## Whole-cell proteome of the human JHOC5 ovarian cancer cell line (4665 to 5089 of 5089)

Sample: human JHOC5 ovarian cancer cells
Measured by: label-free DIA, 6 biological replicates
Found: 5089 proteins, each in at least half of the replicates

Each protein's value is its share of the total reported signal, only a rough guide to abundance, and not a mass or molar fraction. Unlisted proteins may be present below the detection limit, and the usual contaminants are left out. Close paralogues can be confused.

4665. MAGED1: 7.4 ppm
4666. TMEM209: 7.4 ppm
4667. PAXBP1: 7.4 ppm
4668. CCNB1: 7.4 ppm
4669. DPCD: 7.3 ppm
4670. DAPK1: 7.3 ppm
4671. BOD1L1: 7.3 ppm
4672. BCL9L: 7.3 ppm
4673. MTSS2: 7.3 ppm
4674. TEX2: 7.3 ppm
4675. SURF2: 7.2 ppm
4676. ATP13A3: 7.2 ppm
4677. COMMD8: 7.2 ppm
4678. CRAT: 7.2 ppm
4679. PINX1: 7.2 ppm
4680. ZNG1B/ZNG1A: 7.2 ppm
4681. INTS7: 7.2 ppm
4682. GMPR: 7.2 ppm
4683. AKAP9: 7.2 ppm
4684. SLIT3: 7.2 ppm
4685. CCDC59: 7.1 ppm
4686. CNOT11: 7.1 ppm
4687. RAB8B: 7 ppm
4688. MINDY3: 7 ppm
4689. GLE1: 7 ppm
4690. F8A1: 7 ppm
4691. APAF1: 7 ppm
4692. TMEM51: 7 ppm
4693. SMARCAL1: 7 ppm
4694. PMM1: 7 ppm
4695. SYNPO: 6.9 ppm
4696. LRRC41: 6.9 ppm
4697. RAPGEF6: 6.9 ppm
4698. TDRD3: 6.9 ppm
4699. HIBCH: 6.9 ppm
4700. RIF1: 6.9 ppm
4701. IRF2BP1: 6.8 ppm
4702. EEF1AKMT2: 6.8 ppm
4703. GPR107: 6.8 ppm
4704. ANAPC5: 6.8 ppm
4705. DTWD2: 6.8 ppm
4706. HLA-H: 6.8 ppm
4707. GRB7: 6.8 ppm
4708. LTN1: 6.7 ppm
4709. FBXO4: 6.7 ppm
4710. HPF1: 6.7 ppm
4711. ECD: 6.7 ppm
4712. HSD17B8: 6.7 ppm
4713. EHBP1: 6.7 ppm
4714. CENPF: 6.6 ppm
4715. DOCK1: 6.6 ppm
4716. CYGB: 6.6 ppm
4717. SCYL2: 6.6 ppm
4718. CPAP: 6.6 ppm
4719. FBXO17: 6.5 ppm
4720. POLR3E: 6.5 ppm
4721. LDLRAP1: 6.5 ppm
4722. RBMXL1: 6.5 ppm
4723. ATRX: 6.5 ppm
4724. ZDHHC13: 6.5 ppm
4725. CDK12: 6.5 ppm
4726. HMMR: 6.4 ppm
4727. HPS6: 6.4 ppm
4728. CEP44: 6.4 ppm
4729. VPS50: 6.4 ppm
4730. ATPAF2: 6.4 ppm
4731. BCAP29: 6.4 ppm
4732. KIF3B: 6.4 ppm
4733. OGFOD3: 6.3 ppm
4734. NOL8: 6.3 ppm
4735. ARFGEF3: 6.3 ppm
4736. SPECC1: 6.3 ppm
4737. RING1: 6.2 ppm
4738. CPM: 6.2 ppm
4739. TRPC4AP: 6.2 ppm
4740. CEBPB: 6.2 ppm
4741. KANK2: 6.2 ppm
4742. PEG10: 6.1 ppm
4743. NOM1: 6.1 ppm
4744. PIP4P1: 6.1 ppm
4745. ZNF512B: 6.1 ppm
4746. ELP4: 6.1 ppm
4747. C5orf24: 6.1 ppm
4748. TAB2: 6.1 ppm
4749. B3GLCT: 6.1 ppm
4750. ATG9A: 6 ppm
4751. MIDEAS: 6 ppm
4752. ANO10: 6 ppm
4753. DNAJC1: 6 ppm
4754. MCAM: 6 ppm
4755. IREB2: 6 ppm
4756. TKFC: 6 ppm
4757. MCM3AP: 5.9 ppm
4758. DYNC2LI1: 5.9 ppm
4759. SFXN4: 5.9 ppm
4760. UVRAG: 5.9 ppm
4761. PIGG: 5.9 ppm
4762. CSPG4: 5.9 ppm
4763. MFSD1: 5.9 ppm
4764. TAF6: 5.9 ppm
4765. POLE2: 5.9 ppm
4766. NAV1: 5.9 ppm
4767. STAG1: 5.8 ppm
4768. EPHB4: 5.8 ppm
4769. ZNFX1: 5.8 ppm
4770. TUBGCP6: 5.8 ppm
4771. TBCEL: 5.8 ppm
4772. TRAPPC11: 5.8 ppm
4773. DDR1: 5.8 ppm
4774. SLMAP: 5.8 ppm
4775. RALBP1: 5.8 ppm
4776. FKBP7: 5.7 ppm
4777. NXT2: 5.7 ppm
4778. PPP1R11: 5.7 ppm
4779. PSEN1: 5.7 ppm
4780. SELENOO: 5.7 ppm
4781. GRPEL2: 5.6 ppm
4782. OARD1: 5.6 ppm
4783. TUT4: 5.6 ppm
4784. TXN2: 5.6 ppm
4785. ANKRD27: 5.6 ppm
4786. CHUK: 5.6 ppm
4787. ELL: 5.6 ppm
4788. ACSS1: 5.6 ppm
4789. GNB1L: 5.6 ppm
4790. PUS7L: 5.5 ppm
4791. EML1: 5.5 ppm
4792. MAFF: 5.5 ppm
4793. RASSF7: 5.5 ppm
4794. FBXO2: 5.5 ppm
4795. GOLPH3L: 5.5 ppm
4796. ATM: 5.5 ppm
4797. ACOX3: 5.5 ppm
4798. KHNYN: 5.4 ppm
4799. XPR1: 5.4 ppm
4800. FAM177A1: 5.4 ppm
4801. PCCA: 5.4 ppm
4802. SSNA1: 5.4 ppm
4803. TARBP1: 5.4 ppm
4804. TIMELESS: 5.3 ppm
4805. MZT1: 5.3 ppm
4806. DCAF16: 5.3 ppm
4807. THOC7: 5.3 ppm
4808. ACAD11: 5.3 ppm
4809. PPCDC: 5.3 ppm
4810. KIAA0513: 5.2 ppm
4811. GCC2: 5.2 ppm
4812. TBC1D4: 5.2 ppm
4813. BAD: 5.2 ppm
4814. H6PD: 5.2 ppm
4815. ASDURF: 5.1 ppm
4816. COQ9: 5.1 ppm
4817. OAS1: 5.1 ppm
4818. EP400: 5.1 ppm
4819. EFNB1: 5.1 ppm
4820. NUBPL: 5.1 ppm
4821. UBXN8: 5 ppm
4822. BRD2: 5 ppm
4823. ALDH2: 5 ppm
4824. GK2: 5 ppm
4825. MRTFA: 5 ppm
4826. METTL2B/METTL2A: 5 ppm
4827. RAB2B: 4.9 ppm
4828. MED12: 4.9 ppm
4829. NCOR1: 4.9 ppm
4830. ZZEF1: 4.9 ppm
4831. FERMT1: 4.9 ppm
4832. FBXO30: 4.8 ppm
4833. HDGFL3: 4.8 ppm
4834. BMI1: 4.8 ppm
4835. CBS: 4.8 ppm
4836. CCDC186: 4.8 ppm
4837. ALG2: 4.8 ppm
4838. GATAD2A: 4.8 ppm
4839. MITD1: 4.8 ppm
4840. NABP2: 4.7 ppm
4841. RPAP1: 4.7 ppm
4842. PPTC7: 4.7 ppm
4843. NOMO3/NOMO2: 4.7 ppm
4844. GLT8D1: 4.7 ppm
4845. NDUFB7: 4.7 ppm
4846. RABEP1: 4.6 ppm
4847. MAP4K3: 4.6 ppm
4848. WDR89: 4.5 ppm
4849. JCAD: 4.5 ppm
4850. NDFIP2: 4.4 ppm
4851. CAPN5: 4.4 ppm
4852. COG6: 4.4 ppm
4853. IRS2: 4.4 ppm
4854. PPP2R5C: 4.4 ppm
4855. PARP12: 4.4 ppm
4856. RFX1: 4.4 ppm
4857. ARHGEF28: 4.4 ppm
4858. THNSL1: 4.3 ppm
4859. SERINC1: 4.3 ppm
4860. ITSN1: 4.3 ppm
4861. TRAPPC12: 4.3 ppm
4862. RGS10: 4.3 ppm
4863. GFM2: 4.3 ppm
4864. NRBP2: 4.3 ppm
4865. AGAP3: 4.3 ppm
4866. VAMP2: 4.2 ppm
4867. TMEM201: 4.2 ppm
4868. RSRC2: 4.2 ppm
4869. PALMD: 4.2 ppm
4870. MT-ND4: 4.2 ppm
4871. TRMT61B: 4.2 ppm
4872. NOVA1: 4.2 ppm
4873. EXOC6B: 4.1 ppm
4874. ARNT: 4.1 ppm
4875. LRRC14: 4.1 ppm
4876. ZNF629: 4.1 ppm
4877. CLASRP: 4.1 ppm
4878. HERC2: 4.1 ppm
4879. ZFAND5: 4.1 ppm
4880. SUN2: 4.1 ppm
4881. DCP1A: 4.1 ppm
4882. WAC: 4 ppm
4883. EXOC6: 4 ppm
4884. KLHL11: 4 ppm
4885. ZHX1: 4 ppm
4886. ANKRD2: 4 ppm
4887. P3H4: 4 ppm
4888. TSPAN14: 3.9 ppm
4889. PKP4: 3.9 ppm
4890. NDUFB1: 3.9 ppm
4891. SFT2D2: 3.9 ppm
4892. ARSB: 3.9 ppm
4893. COMMD2: 3.9 ppm
4894. LENG1: 3.9 ppm
4895. RIOK1: 3.8 ppm
4896. STEEP1: 3.8 ppm
4897. PARS2: 3.8 ppm
4898. TOR4A: 3.8 ppm
4899. TTF2: 3.7 ppm
4900. KIF13A: 3.7 ppm
4901. AVEN: 3.7 ppm
4902. STAT2: 3.7 ppm
4903. OXR1: 3.7 ppm
4904. COL6A1: 3.7 ppm
4905. TNRC6B: 3.7 ppm
4906. SPAG5: 3.6 ppm
4907. RBM5: 3.6 ppm
4908. COG1: 3.6 ppm
4909. PTP4A1: 3.6 ppm
4910. TLE3: 3.6 ppm
4911. MFSD3: 3.6 ppm
4912. ARID1B: 3.6 ppm
4913. MBD1: 3.6 ppm
4914. FZD6: 3.6 ppm
4915. SUFU: 3.5 ppm
4916. PPP1R21: 3.5 ppm
4917. SMG7: 3.5 ppm
4918. CKB: 3.5 ppm
4919. EHBP1L1: 3.4 ppm
4920. INTS5: 3.4 ppm
4921. BRAP: 3.4 ppm
4922. HELZ: 3.4 ppm
4923. IMUP: 3.4 ppm
4924. TSC2: 3.3 ppm
4925. THAP12: 3.3 ppm
4926. PIK3CB: 3.3 ppm
4927. TONSL: 3.3 ppm
4928. RAP1GAP: 3.3 ppm
4929. GTF2H3: 3.3 ppm
4930. CHAF1A: 3.3 ppm
4931. DNAJC16: 3.3 ppm
4932. SNX18: 3.3 ppm
4933. SNX15: 3.3 ppm
4934. MARK3: 3.3 ppm
4935. LPCAT4: 3.2 ppm
4936. BLTP3A: 3.2 ppm
4937. FAT1: 3.2 ppm
4938. NMT2: 3.2 ppm
4939. ERCC5: 3.2 ppm
4940. CHID1: 3.2 ppm
4941. RIMOC1: 3.2 ppm
4942. OTUD7B: 3.2 ppm
4943. FOXO3: 3.2 ppm
4944. TSPO: 3.2 ppm
4945. DDX31: 3.2 ppm
4946. EPN2: 3.2 ppm
4947. MICOS13: 3.2 ppm
4948. ABCD1: 3.1 ppm
4949. EPG5: 3.1 ppm
4950. KDM5C: 3.1 ppm
4951. NFKBIE: 3.1 ppm
4952. FOSL1: 3.1 ppm
4953. CYHR1: 3.1 ppm
4954. POM121: 3.1 ppm
4955. TAF8: 3.1 ppm
4956. CREBBP: 3.1 ppm
4957. MED21: 3.1 ppm
4958. MT-ND1: 3 ppm
4959. ZNF281: 3 ppm
4960. RICTOR: 3 ppm
4961. MRFAP1: 3 ppm
4962. STK11IP: 3 ppm
4963. ZNF787: 2.9 ppm
4964. AFAP1L2: 2.9 ppm
4965. NRP2: 2.9 ppm
4966. PTCD1: 2.9 ppm
4967. ASF1B: 2.9 ppm
4968. MMP1: 2.9 ppm
4969. TRMT11: 2.9 ppm
4970. TPCN1: 2.9 ppm
4971. PLBD1: 2.8 ppm
4972. HDAC8: 2.8 ppm
4973. MB21D2: 2.8 ppm
4974. ZNF830: 2.7 ppm
4975. HELZ2: 2.7 ppm
4976. NHS: 2.7 ppm
4977. SNIP1: 2.7 ppm
4978. MTMR10: 2.6 ppm
4979. CEP41: 2.6 ppm
4980. MPLKIP: 2.6 ppm
4981. MRGBP: 2.5 ppm
4982. CCDC9B: 2.5 ppm
4983. HMGCR: 2.5 ppm
4984. RFTN1: 2.5 ppm
4985. PPP1R12C: 2.5 ppm
4986. SERPINF1: 2.5 ppm
4987. PAM: 2.4 ppm
4988. MSRA: 2.4 ppm
4989. NAT14: 2.4 ppm
4990. KLHL22: 2.4 ppm
4991. SLC38A10: 2.3 ppm
4992. KCMF1: 2.3 ppm
4993. CIZ1: 2.3 ppm
4994. CSNK1E: 2.3 ppm
4995. MRPL30: 2.3 ppm
4996. PSRC1: 2.3 ppm
4997. RIOK2: 2.3 ppm
4998. CLEC3B: 2.3 ppm
4999. TTK: 2.3 ppm
5000. GON7: 2.3 ppm
5001. SEC14L1: 2.3 ppm
5002. ATAD2: 2.2 ppm
5003. AKAP17A: 2.2 ppm
5004. TSPAN6: 2.2 ppm
5005. PHC3: 2.2 ppm
5006. NDE1: 2.2 ppm
5007. SCAF1: 2.2 ppm
5008. GPR89A/GPR89B: 2.1 ppm
5009. PTPN3: 2.1 ppm
5010. DIAPH3: 2.1 ppm
5011. CCDC85C: 2.1 ppm
5012. FHIP2A: 2.1 ppm
5013. GPATCH8: 2 ppm
5014. PIK3R1: 2 ppm
5015. LMBR1: 2 ppm
5016. TANGO6: 2 ppm
5017. BLOC1S3: 1.9 ppm
5018. SLC5A3: 1.9 ppm
5019. C2orf69: 1.9 ppm
5020. IQGAP3: 1.9 ppm
5021. MAPK8: 1.9 ppm
5022. AP5Z1: 1.9 ppm
5023. LGMN: 1.9 ppm
5024. CAVIN2: 1.9 ppm
5025. WDR62: 1.9 ppm
5026. STK38L: 1.9 ppm
5027. PIAS1: 1.8 ppm
5028. TERF2: 1.8 ppm
5029. WDR47: 1.8 ppm
5030. ACYP2: 1.8 ppm
5031. STXBP4: 1.8 ppm
5032. SLC12A9: 1.8 ppm
5033. SPAST: 1.7 ppm
5034. CWC22: 1.7 ppm
5035. CDK11A: 1.7 ppm
5036. RAP2C: 1.7 ppm
5037. NFAT5: 1.7 ppm
5038. MACO1: 1.7 ppm
5039. REL: 1.6 ppm
5040. STX18: 1.6 ppm
5041. TDP1: 1.6 ppm
5042. KDELR2: 1.6 ppm
5043. DHRS11: 1.6 ppm
5044. ATP6V0A2: 1.6 ppm
5045. RNF170: 1.6 ppm
5046. TAMM41: 1.6 ppm
5047. REPIN1: 1.6 ppm
5048. TMEM237: 1.5 ppm
5049. RSBN1: 1.5 ppm
5050. MELK: 1.5 ppm
5051. ANK2: 1.5 ppm
5052. RAB11FIP5: 1.5 ppm
5053. SCLY: 1.4 ppm
5054. SAP18: 1.4 ppm
5055. BRD7: 1.4 ppm
5056. PHLDA1: 1.4 ppm
5057. FAM169A: 1.4 ppm
5058. RIN2: 1.4 ppm
5059. ATRN: 1.4 ppm
5060. ADGRL2: 1.4 ppm
5061. RGPD5: 1.3 ppm
5062. CEBPD: 1.2 ppm
5063. DDX19B: 1.2 ppm
5064. ZNF318: 1.2 ppm
5065. INCENP: 1.2 ppm
5066. MTARC1: 1.2 ppm
5067. SDHAF2: 1.2 ppm
5068. MSL1: 1.2 ppm
5069. HEATR6: 1.2 ppm
5070. BUB1B: 1.1 ppm
5071. PPIC: 1.1 ppm
5072. GJA1: 1.1 ppm
5073. NKAPL: 1.1 ppm
5074. SOX17: 1.1 ppm
5075. ZHX3: 1 ppm
5076. ATG4B: 1 ppm
5077. PHF3: 1 ppm
5078. GLUD2: 0.97 ppm
5079. ABL1: 0.93 ppm
5080. RILPL1: 0.91 ppm
5081. MBOAT2: 0.88 ppm
5082. BICD1: 0.87 ppm
5083. SLC4A7: 0.78 ppm
5084. CACNA2D1: 0.75 ppm
5085. GTPBP3: 0.74 ppm
5086. AKT3: 0.68 ppm
5087. MCRIP2: 0.67 ppm
5088. LPIN3: 0.57 ppm
5089. NDFIP1: 0.49 ppm